## Protein content of adult domestic pig pituitary tissue lysate (rows 1–376 of 6408)

Whole pituitary glands from adult domestic pigs were lysed in buffer containing protease inhibitors, and this lysate is the starting material for co-immunoprecipitation experiments. Those experiments used an antibody against HSPA8, the constitutively expressed Hsc70 chaperone, to screen for its binding partners and to test its interaction with ALKBH5, an enzyme that removes N6-methyladenosine marks from RNA. This page covers the unenriched lysate, so it reflects the overall protein makeup of the gland.

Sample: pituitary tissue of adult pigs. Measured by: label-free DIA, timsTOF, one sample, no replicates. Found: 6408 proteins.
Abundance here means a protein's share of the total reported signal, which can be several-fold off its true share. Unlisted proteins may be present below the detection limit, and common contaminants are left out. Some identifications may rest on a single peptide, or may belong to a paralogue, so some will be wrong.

ALB (Albumin): 12000 ppm; GH1 (Growth hormone 1): 12000 ppm; PRL (Prolactin): 11000 ppm; ACTG1 (Actin, gamma 1): 11000 ppm; HBB (Hemoglobin subunit beta): 11000 ppm; A0A481CCJ1 (Glyceraldehyde-3-phosphate dehydrogenase): 9400 ppm; EEF1A1 (Elongation factor 1-alpha): 8800 ppm; HSP90B1 (Heat shock protein 90 beta family member 1): 8700 ppm; A0A8D1B3M0 (Actin, cytoplasmic 1): 8200 ppm; HSP90AB1 (Heat shock protein 90 alpha family class B member 1): 7600 ppm.
HSP70.2 (Heat shock protein 70.2): 6300 ppm; PKM (Pyruvate kinase): 6200 ppm; IGHG (IgG heavy chain): 6200 ppm; CPE (Carboxypeptidase E): 6200 ppm; P02554 (Tubulin beta chain): 5500 ppm; LOC110259958 (Hemoglobin subunit alpha): 5300 ppm; CKB (Creatine kinase B-type): 5200 ppm; ALDH1A1 (Aldehyde dehydrogenase domain-containing protein): 5000 ppm; TF (Serotransferrin): 4900 ppm; A0A480ECX1 (Heat shock cognate 71 kDa protein isoform X1): 4800 ppm.
PDIA3 (Protein disulfide-isomerase): 4800 ppm; TUBA1A (Tubulin alpha chain): 4300 ppm; A0A480JV95 (Malate dehydrogenase): 4300 ppm; ATP5F1A (ATP synthase subunit alpha): 4100 ppm; A0A287AWI9 (Elongation factor 2): 4100 ppm; PFKM (ATP-dependent 6-phosphofructokinase): 3800 ppm; A0A480TK33 (Tubulin beta chain): 3700 ppm; A0A8D0SUG6 (Secretogranin-1): 3500 ppm; HPX (Hemopexin): 3000 ppm; ARF1 (ADP ribosylation factor 1): 3000 ppm.
CAND1 (Cullin-associated and neddylation-dissociated 1): 3000 ppm; A0A480VHK4 (Tubulin beta chain): 2900 ppm; A0A4X1TMS8 (Annexin): 2900 ppm; HYOU1 (Hypoxia up-regulated protein 1): 2900 ppm; CALR (Calreticulin): 2800 ppm; CTSD (Cathepsin D): 2800 ppm; A0A4X1UFV5 (78 kDa glucose-regulated protein): 2700 ppm; GNAS (Guanine nucleotide-binding protein G(s) subunit alpha): 2600 ppm; A0A480IPJ6 (Transitional endoplasmic reticulum ATPase): 2600 ppm; PYGB (Alpha-1,4 glucan phosphorylase): 2600 ppm.
EIF4A1 (RNA helicase): 2600 ppm; A0A8D1V548 (Ubiquitin-like domain-containing protein): 2600 ppm; PLD3 (5-3 exonuclease PLD3): 2500 ppm; A0A4X1W292 (Phosphoglycerate kinase): 2500 ppm; ALDOA (Fructose-bisphosphate aldolase): 2500 ppm; A0A480PFL9 (Aldo-keto reductase family 1 member A1): 2500 ppm; HSP90AA1 (Heat shock protein 90 alpha family class A member 1): 2500 ppm; CANX (Calnexin): 2400 ppm; VAT1 (Vesicle amine transport 1): 2300 ppm; ACO2 (Aconitate hydratase, mitochondrial): 2300 ppm.
RDX (Radixin): 2300 ppm; RPS3 (Small ribosomal subunit protein uS3): 2300 ppm; A0A4X1SRE7 (Clathrin heavy chain): 2200 ppm; PEBP1 (Phosphatidylethanolamine-binding protein 1): 2200 ppm; A0A480E602 (Nucleolin): 2200 ppm; PPIB (Peptidyl-prolyl cis-trans isomerase): 2200 ppm; DDOST (Dolichyl-diphosphooligosaccharide--protein glycosyltransferase 48 kDa subunit): 2200 ppm; DPYSL2 (Dihydropyrimidinase-related protein 2): 2200 ppm; ATP5B (ATP synthase subunit beta): 2100 ppm; RPL4 (Large ribosomal subunit protein uL4): 2100 ppm.
A0A480VJP2 (Protein disulfide-isomerase A6): 2100 ppm; MYO6 (Unconventional myosin-VI): 2100 ppm; GSN (Gelsolin): 2000 ppm; ENO2 (phosphopyruvate hydratase): 2000 ppm; LAP3 (Cytosol aminopeptidase): 2000 ppm; GDI1 (Rab GDP dissociation inhibitor): 2000 ppm; A0A480NFB8 (Protein disulfide-isomerase): 2000 ppm; ANXA5 (Annexin): 1900 ppm; A0A8D0NG19 (GTP-binding nuclear protein Ran): 1900 ppm; IQGAP1 (IQ motif containing GTPase activating protein 1): 1900 ppm.
MDH2 (Malate dehydrogenase): 1900 ppm; A0A4X1V8D9 (Dihydropteridine reductase): 1900 ppm; LDHB (L-lactate dehydrogenase): 1800 ppm; RPL27A (Large ribosomal subunit protein uL15): 1800 ppm; A0A8D0ZTZ2 (40S ribosomal protein S6): 1800 ppm; CP (ferroxidase): 1800 ppm; RAB2A (RAB2A, member RAS oncogene family): 1800 ppm; KRT8 (Keratin, type II cytoskeletal 8): 1800 ppm; ATP1A1 (Sodium/potassium-transporting ATPase subunit alpha): 1800 ppm; A0A480IL91 (Inter-alpha-trypsin inhibitor heavy chain H4 isoform 1): 1800 ppm.
PAM (Peptidylglycine alpha-amidating monooxygenase): 1800 ppm; A0A480XZ96 (Aspartate aminotransferase): 1800 ppm; PFN1 (Profilin): 1700 ppm; A0A8D0Q4T9 (Elongation factor 1-gamma): 1700 ppm; A0A4X1TKM6 (hexokinase): 1700 ppm; ENO1 (phosphopyruvate hydratase): 1700 ppm; A0A8D1C673 (Peptidyl-prolyl cis-trans isomerase): 1700 ppm; CS (Citrate synthase): 1700 ppm; TUBA4A (Tubulin alpha chain): 1600 ppm; CFL1 (Cofilin-1): 1600 ppm.
A0A480DJY7 (Ras-related protein Rab-8A): 1600 ppm; A0A480K2R3 (Phosphoglucomutase-1): 1600 ppm; CCT3 (T-complex protein 1 subunit gamma): 1500 ppm; PFKP_tv1 (ATP-dependent 6-phosphofructokinase): 1500 ppm; POMC (Pro-opiomelanocortin): 1500 ppm; YWHAE (Tyrosine 3-monooxygenase/tryptophan 5-monooxygenase activation protein epsilon): 1500 ppm; APMAP (Adipocyte plasma membrane-associated protein): 1500 ppm; A0A481BCV8 (ATP-dependent RNA helicase): 1500 ppm; A0A481DHP5 (40S ribosomal protein S25): 1400 ppm; A0A480VM75 (RNA helicase): 1400 ppm.
RPL6 (Large ribosomal subunit protein eL6): 1400 ppm; A0A480Q679 (Beta-enolase): 1400 ppm; AHCY (Adenosylhomocysteinase): 1400 ppm; TKT (transketolase): 1400 ppm; RACK1 (Small ribosomal subunit protein RACK1): 1400 ppm; UGGT1 (UDP-glucose glycoprotein glucosyltransferase 1): 1400 ppm; NCEH1 (Neutral cholesterol ester hydrolase 1): 1300 ppm; SEC31A (Protein transport protein Sec31A): 1300 ppm; A0A480TMT6 (Fibrinogen beta chain isoform 1 preproprotein): 1300 ppm; RPL18 (Ribosomal protein L18): 1300 ppm.
A0A480QL86 (Myosin-9): 1300 ppm; RPS8 (40S ribosomal protein S8): 1300 ppm; RPS9 (Small ribosomal subunit protein uS4): 1300 ppm; UBA1 (E1 ubiquitin-activating enzyme): 1300 ppm; PURA (Purine rich element binding protein A): 1300 ppm; SELENBP1 (Methanethiol oxidase): 1300 ppm; GANAB (Glucosidase II alpha subunit): 1300 ppm; A0A480L3S8 (Myosin-10): 1300 ppm; NSF (Vesicle-fusing ATPase): 1300 ppm; A0A480PLI7 (T-complex protein 1 subunit zeta isoform a): 1200 ppm.
ATP6V0A1 (V-type proton ATPase subunit a): 1200 ppm; SERPINI1 (Serpin family I member 1): 1200 ppm; RPL23A (Large ribosomal subunit protein uL23): 1200 ppm; RPS18 (Small ribosomal subunit protein uS13): 1200 ppm; SND1 (Staphylococcal nuclease domain-containing protein): 1200 ppm; A0A480S836 (Glucose-6-phosphate isomerase): 1200 ppm; PCBP1 (Poly(rC) binding protein 1): 1200 ppm; ARHGDIA (Rho GDP-dissociation inhibitor 1): 1200 ppm; A0A480UUL9 (Ezrin): 1200 ppm; A0A480ZG01 (Guanine nucleotide-binding protein G(I)/G(S)/G(T) subunit beta-2): 1200 ppm.
GOT1 (Aspartate aminotransferase): 1200 ppm; P4HB (Protein disulfide-isomerase): 1200 ppm; MVP (Major vault protein): 1200 ppm; A0A480TUG8 (Dolichyl-diphosphooligosaccharide--protein glycosyltransferase subunit 1): 1200 ppm; A0A480LWT0 (small monomeric GTPase): 1200 ppm; RAB5C (RAB5C, member RAS oncogene family): 1200 ppm; BAX (Trans-1,2-dihydrobenzene-1,2-diol dehydrogenase): 1200 ppm; RPS14 (Ribosomal protein S14): 1100 ppm; QSOX1 (Sulfhydryl oxidase): 1100 ppm; A0A480EME6 (Coatomer subunit alpha): 1100 ppm.
A0A480PE19 (enoyl-CoA hydratase): 1100 ppm; A0A480F3G0 (Rab GDP dissociation inhibitor): 1100 ppm; A0A480TTS7 (Aminopeptidase): 1100 ppm; A0A480J3I1 (Complement C3): 1100 ppm; GNAO1 (Guanine nucleotide-binding protein G(o) subunit alpha): 1100 ppm; A0A480U068 (Glyoxalase domain-containing protein 4): 1100 ppm; RPL7 (Large ribosomal subunit protein uL30): 1100 ppm; LOC100737113 (IF rod domain-containing protein): 1100 ppm; HP (Haptoglobin): 1100 ppm; RPL7A (60S ribosomal protein L7a): 1100 ppm.
A0A6M5K8J2 (Betaine aldehyde dehydrogenase): 1100 ppm; PABPC1 (Polyadenylate-binding protein): 1100 ppm; TPI1 (Triosephosphate isomerase): 1100 ppm; A0A287B2M3 (40S ribosomal protein SA): 1100 ppm; ZSWIM9 (Zinc finger SWIM-type containing 9): 1000 ppm; A0A480YSA5 (6-phosphogluconate dehydrogenase, decarboxylating): 1000 ppm; PCYOX1 (Prenylcysteine oxidase 1): 1000 ppm; AP2B1 (AP complex subunit beta): 1000 ppm; KIF5C (Kinesin-like protein): 1000 ppm; HNRNPA2B1 (Heterogeneous nuclear ribonucleoproteins A2/B1): 1000 ppm.
RPL13 (60S ribosomal protein L13): 1000 ppm; WDR1 (WD repeat domain 1): 1000 ppm; HADHB (Trifunctional enzyme subunit beta, mitochondrial): 980 ppm; CUL4B (Cullin 4B): 970 ppm; YWHAH (Tyrosine 3-monooxygenase/tryptophan 5-monooxygenase activation protein eta): 970 ppm; HSPA4 (Heat shock 70 kDa protein 4): 970 ppm; FKBP2 (peptidylprolyl isomerase): 970 ppm; H1-2 (Histone H2B): 960 ppm; A0A8D0Z0R5 (Fibrinogen alpha chain): 960 ppm; RPL14 (Large ribosomal subunit protein eL14): 950 ppm.
PEPD (Xaa-Pro dipeptidase): 940 ppm; CCT2 (T-complex protein 1 subunit beta): 940 ppm; A2M (Alpha-2-macroglobulin): 940 ppm; MYH14 (Myosin heavy chain 14): 930 ppm; RPLP0 (60S acidic ribosomal protein P0): 930 ppm; A0A480J4Z3 (Ubiquitin carboxyl-terminal hydrolase): 930 ppm; A0A480JKU9 (Heterogeneous nuclear ribonucleoprotein K): 920 ppm; TMED10 (Transmembrane emp24 domain-containing protein 10): 920 ppm; PRDX6 (Peroxiredoxin-6): 920 ppm; A0A480PFZ3 (T-complex protein 1 subunit theta): 920 ppm.
YWHAZ (14-3-3 protein zeta/delta): 900 ppm; ATP5C1 (ATP synthase subunit gamma): 900 ppm; FGG (Fibrinogen gamma chain): 890 ppm; ATP6V1B2 (Vacuolar proton pump subunit B): 890 ppm; GH (Growth hormone): 890 ppm; CCT4 (T-complex protein 1 subunit delta): 890 ppm; A0A8D1D132 (T-complex protein 1 subunit alpha): 880 ppm; EPHX1 (Epoxide hydrolase): 880 ppm; LTA4H (Leukotriene A(4) hydrolase): 880 ppm; A0A480JSR1 (General vesicular transport factor p115): 880 ppm.
GNAI2 (Guanine nucleotide-binding protein G(i) subunit alpha-2): 870 ppm; A0A480VUQ3 (Adenylyl cyclase-associated protein): 870 ppm; A0A8D0WMJ7 (Sodium/potassium-transporting ATPase subunit beta): 870 ppm; CCT7 (T-complex protein 1 subunit eta): 870 ppm; HNRNPD (Heteroous nuclear ribonucleoprotein D): 870 ppm; RAB11A (Ras-related protein Rab-11A): 860 ppm; FKBP11 (peptidylprolyl isomerase): 860 ppm; ALDH1A2 (Aldehyde dehydrogenase 1 family member A2): 850 ppm; AP1B1 (AP complex subunit beta): 830 ppm; ARCN1 (Coatomer subunit delta): 830 ppm.
SARS1 (serine--tRNA ligase): 830 ppm; ASAH1 (ceramidase): 820 ppm; STIP1 (Stress-induced-phosphoprotein 1): 820 ppm; PSMA7 (Proteasome subunit alpha type): 820 ppm; GBA1 (Glucosylceramidase): 820 ppm; B6V8C7 (Small ribosomal subunit protein uS9): 820 ppm; LMAN1 (Lectin, mannose binding 1): 820 ppm; A0A480M4R9 (Coatomer subunit gamma): 820 ppm; CFB (Complement factor B): 810 ppm; A0A480TTA7 (Filamin-B isoform 4): 810 ppm.
PRDX2 (Peroxiredoxin-2): 810 ppm; A0A8D0Y7K7 (Large ribosomal subunit protein eL22): 810 ppm; A0A480V540 (Small ribosomal subunit protein uS15): 800 ppm; GMPPB (mannose-1-phosphate guanylyltransferase): 800 ppm; SLC25A4 (ADP/ATP translocase): 800 ppm; HSPA13 (Heat shock 70 kDa protein 13): 790 ppm; PRDX1 (Peroxiredoxin-1): 790 ppm; LOC100302368 (trypsin): 790 ppm; IGSF1 (Immunoglobulin superfamily member 1): 790 ppm; A0A8D0PG28 (Large ribosomal subunit protein uL5): 790 ppm.
GPD2 (Glycerol-3-phosphate dehydrogenase): 790 ppm; RPS2 (Small ribosomal subunit protein uS5): 790 ppm; RTCB (RNA-splicing ligase RtcB homolog): 780 ppm; RTN4 (Reticulon): 780 ppm; A0A480TD90 (Histone H4): 780 ppm; HEXB (Beta-hexosaminidase): 780 ppm; RAP1B (small monomeric GTPase): 780 ppm; A0A480QG19 (peptidylprolyl isomerase): 780 ppm; ST13 (Suppression of tumorigenicity 13 (Colon carcinoma) (Hsp70 interacting protein)): 770 ppm; IGHM (Immunoglobulin heavy constant mu): 770 ppm.
A0A480SKP2 (Cytosolic non-specific dipeptidase): 760 ppm; MZF1 (Myeloid zinc finger 1): 760 ppm; A0A480IFL7 (Keratin, type I cytoskeletal 19): 760 ppm; A0A480Y7C5 (Amine oxidase): 760 ppm; A0A0A0MY58 (Ig-like domain-containing protein): 750 ppm; SUB1 (Activated RNA polymerase II transcriptional coactivator p15): 750 ppm; RPL32 (Ribosomal protein L32): 750 ppm; DDX17 (RNA helicase): 750 ppm; RPS4X (40S ribosomal protein S4): 750 ppm; A0A4X1T1F8 (Apolipoprotein A-I): 750 ppm.
PLS3 (Plastin-3): 750 ppm; ERP29 (Endoplasmic reticulum resident protein 29): 740 ppm; LOC396685 (Serpin A3-8): 740 ppm; A0A4X1U7W6 (Endoplasmic reticulum-Golgi intermediate compartment protein): 730 ppm; A0A480UHX7 (Procollagen C-endopeptidase enhancer 1): 730 ppm; IDH2 (Isocitrate dehydrogenase): 730 ppm; RPL9 (Large ribosomal subunit protein uL6): 730 ppm; CRMP1 (Collapsin response mediator protein 1): 730 ppm; ATP6V0D1 (V-type proton ATPase subunit): 720 ppm; CADPS (Calcium dependent secretion activator): 720 ppm.
MTHFD1 (C-1-tetrahydrofolate synthase, cytoplasmic): 720 ppm; IARS1 (isoleucine--tRNA ligase): 720 ppm; RAB3A (RAB3A, member RAS onco family): 720 ppm; RAB7A (Ras-related protein Rab-7a): 720 ppm; A0A480XZU6 (Annexin): 720 ppm; VDAC1 (Non-selective voltage-gated ion channel VDAC1): 710 ppm; ATP6V1H (V-type proton ATPase subunit H): 710 ppm; A0A8D0I470 (60 kDa heat shock protein, mitochondrial): 710 ppm; COPB1 (Coatomer subunit beta): 710 ppm; SLC25A3 (Solute carrier family 25 member 3): 710 ppm.
TMED7 (Transmembrane emp24 domain-containing protein 7): 710 ppm; A0A4X1WD18 (IF rod domain-containing protein): 710 ppm; CNTNAP2 (Contactin-associated protein-like 2): 710 ppm; DARS1 (Aspartate--tRNA ligase, cytoplasmic): 710 ppm; A0A480HYZ5 (Myosin-11): 700 ppm; GPX3 (glutathione peroxidase): 700 ppm; SMC1A (Structural maintenance of chromosomes protein): 700 ppm; APEX1 (DNA repair nuclease/redox regulator APEX1): 700 ppm; ARPC4 (Actin-related protein 2/3 complex subunit 4): 700 ppm; LOC100156325 (Serpin domain-containing protein): 700 ppm.
RPL26 (Ribosomal protein L26): 690 ppm; TMX4 (Thioredoxin related transmembrane protein 4): 690 ppm; SERPINC1 (Antithrombin-III): 690 ppm; CPQ (Carboxypeptidase Q): 690 ppm; YWHAG (Tyrosine 3-monooxygenase/tryptophan 5-monooxygenase activation protein gamma): 690 ppm; RPL17 (Large ribosomal subunit protein uL22): 690 ppm; PCBP2 (Poly(rC) binding protein 2): 690 ppm; A0A480JJD1 (60S ribosomal protein L27): 690 ppm; PGAM2 (Phosphoglycerate mutase): 680 ppm; YWHAB (Tyrosine 3-monooxygenase/tryptophan 5-monooxygenase activation protein, beta): 680 ppm.
DAD1 (Dolichyl-diphosphooligosaccharide--protein glycosyltransferase subunit DAD1): 680 ppm; A0A480F5A7 (threonine--tRNA ligase): 680 ppm; RAB33B (RAB33B, member RAS onco family): 670 ppm; A0A480PNA9 (ADP/ATP translocase): 670 ppm; A0A480JZT4 (Importin-5 isoform X1): 670 ppm; CAPZA2 (F-actin-capping protein subunit alpha): 670 ppm; LIPA (Lipase): 670 ppm; EIF3A (Eukaryotic translation initiation factor 3 subunit A): 670 ppm; HSD17B12 (Very-long-chain 3-oxoacyl-CoA reductase): 670 ppm; A0A8D0UB46 (Mannosyl-oligosaccharide glucosidase): 660 ppm.
A0A480PMS0 (Tripeptidyl-peptidase 1): 660 ppm; A0A480L3Z3 (Syntaxin-binding protein 1 isoform X2): 660 ppm; A0A8D1BDQ5 (Large ribosomal subunit protein uL29): 660 ppm; EEF1A2 (Elongation factor 1-alpha 2): 650 ppm; ACO1 (Aconitase 1, soluble): 650 ppm; LANCL1 (Glutathione S-transferase LANCL1): 650 ppm; A0A8D1KVU6 (Chitinase domain-containing protein 1): 650 ppm; RPS7 (40S ribosomal protein S7): 650 ppm; HEXA (Beta-hexosaminidase): 640 ppm; PSMC2 (26S proteasome regulatory subunit 7): 640 ppm.
AP2A1 (AP-2 complex subunit alpha): 640 ppm; DLD (Dihydrolipoyl dehydrogenase): 640 ppm; ISOC1 (Isochorismatase domain-containing protein 1): 630 ppm; RPL13A (Large ribosomal subunit protein uL13): 630 ppm; SCARB2 (Scavenger receptor class B member 2): 630 ppm; A0A480JT72 (RuvB-like helicase): 630 ppm; A0A173G6H5 (Septin): 630 ppm; A0A480VRF4 (Vesicular integral-membrane protein VIP36): 630 ppm; FRZB (Secreted frizzled-related protein 3): 630 ppm; TALDO1 (Transaldolase): 630 ppm.
A0A480TMR5 (Aldose 1-epimerase): 630 ppm; EIF4A2 (RNA helicase): 620 ppm; TLN1 (Talin 1): 620 ppm; SAMD8 (Non-selective voltage-gated ion channel VDAC2): 620 ppm; A0A481C3F0 (Trans-1,2-dihydrobenzene-1,2-diol dehydrogenase): 620 ppm; A0A4X1TY20 (Lysosomal associated membrane protein 1): 610 ppm; A0A480TM87 (Arginine--tRNA ligase, cytoplasmic): 610 ppm; APOH (Beta-2-glycoprotein 1): 610 ppm; A0A480M6P1 (26S proteasome non-ATPase regulatory subunit 11): 610 ppm; PFKL (ATP-dependent 6-phosphofructokinase): 610 ppm.
EIF3C (Eukaryotic translation initiation factor 3 subunit C): 610 ppm; A0A480WX09 (3-hydroxyacyl-CoA dehydrogenase): 600 ppm; SAR1A (Small COPII coat GTPase SAR1A): 600 ppm; CAPN1 (Calpain-1 catalytic subunit): 600 ppm; A0A480X4F2 (Vacuolar protein sorting-associated protein 35): 600 ppm; ATP6V1A (V-type proton ATPase catalytic subunit A): 600 ppm; QARS1 (glutamine--tRNA ligase): 590 ppm; HSD17B10 (Hydroxysteroid 17-beta dehydrogenase 10): 590 ppm; ACAT1 (Acetyl-CoA acetyltransferase, mitochondrial): 590 ppm; A0A4X1T9H7 (Small ribosomal subunit protein uS12): 590 ppm.
GNB1 (Guanine nucleotide binding protein (G protein), beta polypeptide 1): 580 ppm; COPB2 (Coatomer subunit beta): 580 ppm; MAP4 (Microtubule-associated protein): 580 ppm; ATP5PO (ATP synthase subunit O, mitochondrial): 580 ppm; ARPC2 (Arp2/3 complex 34 kDa subunit): 580 ppm; HSD11B1 (11-beta-hydroxysteroid dehydrogenase 1): 580 ppm; LOC100154873 (Carbonic anhydrase): 580 ppm; PSMD5 (26S proteasome non-ATPase regulatory subunit 5): 570 ppm; KRT18 (Keratin 18): 570 ppm; ALDH3A2 (Aldehyde dehydrogenase family 3 member A2): 570 ppm.
EPRS1 (Glutamyl-prolyl-tRNA synthetase 1): 570 ppm; AKR1B1 (Aldo-keto reductase family 1, member B1 (Aldose reductase)): 570 ppm; ACTR3 (Actin-related protein 3): 560 ppm; A0A480VU02 (Chromogranin-A): 560 ppm; ME2 (Malic enzyme): 560 ppm; IQGAP2 (Ras GTPase-activating-like protein IQGAP2): 560 ppm; HSPA9 (Stress-70 protein, mitochondrial): 560 ppm; SRSF4 (Serine and arginine rich splicing factor 4): 560 ppm; CCT5 (T-complex protein 1 subunit epsilon): 560 ppm; RPL36 (60S ribosomal protein L36): 560 ppm.
A0A8D1RF55 (Isovaleryl-CoA dehydrogenase, mitochondrial): 560 ppm; SEPTIN11 (Septin): 550 ppm; ANXA2 (Annexin): 550 ppm; A0A480ECQ6 (protein phosphatase methylesterase-1): 550 ppm; A0A4X1U2A9 (Receptor expression-enhancing protein): 550 ppm; GMPS (GMP synthase (glutamine-hydrolyzing)): 550 ppm; A0A480F228 (Electron transfer flavoprotein subunit beta): 550 ppm; PYGL (Alpha-1,4 glucan phosphorylase): 550 ppm; UGP2 (UTP--glucose-1-phosphate uridylyltransferase): 550 ppm; DDB1 (DNA damage-binding protein 1): 540 ppm.
MSN (Moesin): 540 ppm; SERPINB1 (Serpin family B member 1): 540 ppm; LOC106504545 (Serpin domain-containing protein): 540 ppm; PGM3 (Phosphoacetylglucosamine mutase): 540 ppm; AARS1 (Alanine--tRNA ligase): 540 ppm; STT3A (Dolichyl-diphosphooligosaccharide--protein glycosyltransferase subunit STT3A): 540 ppm; RPS27A (Ubiquitin-ribosomal protein eS31 fusion protein): 530 ppm; CD151 (Tetraspanin): 530 ppm; ALDH6A1 (methylmalonate-semialdehyde dehydrogenase (CoA acylating)): 530 ppm; LOC100516295 (Histone H1x): 530 ppm.
RPL8 (Large ribosomal subunit protein uL2): 530 ppm; EML2 (EMAP like 2): 530 ppm; IMPA1 (Inositol-1-monophosphatase): 530 ppm; A0A8D0QZF9 (Gelsolin): 530 ppm; SYVN1 (FAU ubiquitin like and ribosomal protein S30 fusion): 530 ppm; A0A480QWI4 (Histone H1.4): 530 ppm.

Growth hormone and prolactin, the main products of the anterior pituitary's somatotrophs and lactotrophs, rank among the most abundant proteins, alongside secretory-granule components such as carboxypeptidase E and secretogranin-1. Albumin, hemoglobin, serotransferrin, hemopexin and IgG heavy chain are also high, reflecting blood retained in this well-vascularized tissue. Many chaperones of the cytosol and endoplasmic reticulum (HSP90 forms, HSP70, GRP78, calreticulin, calnexin, PDI) are prominent, consistent with a gland dedicated to protein secretion.